# Aldh4a1 Multifunctional fusion protein in Mesocricetus auratus

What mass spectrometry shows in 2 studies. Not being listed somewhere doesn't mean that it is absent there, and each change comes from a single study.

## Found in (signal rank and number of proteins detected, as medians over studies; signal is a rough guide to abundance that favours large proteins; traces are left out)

  inferior colliculus — no. 790 of 5000 (1 study)
  BHK-21 cells — no. 2200 of 7000 (1 study)

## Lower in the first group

  4 °C cold exposure vs 37 °C, in hamster BHK-21 fibroblast cells: 1.3× (n=4)